## FTN_0700 L-Ala-D/L-Glu epimerase, Francisella tularensis [A0Q5S7]

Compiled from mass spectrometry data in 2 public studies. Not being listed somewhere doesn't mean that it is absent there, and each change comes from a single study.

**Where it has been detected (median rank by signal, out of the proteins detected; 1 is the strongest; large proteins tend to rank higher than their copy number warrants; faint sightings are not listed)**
cultured cells | #840 of 1300 (1 study)

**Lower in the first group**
lpxD1 null mutant vs wild type, both at 18 °C — membrane-enriched fraction of Francisella tularensis subsp. novicida U112 cultures — 1.5× (n=3)
lpxD1 null mutant vs wild type, both at 21 °C — membrane-enriched fraction of Francisella tularensis subsp. novicida U112 cultures — 1.9× (n=3)
lpxD1 null mutant vs wild type, both at 25 °C — membrane-enriched fraction of Francisella tularensis subsp. novicida U112 cultures — 1.6× (n=3)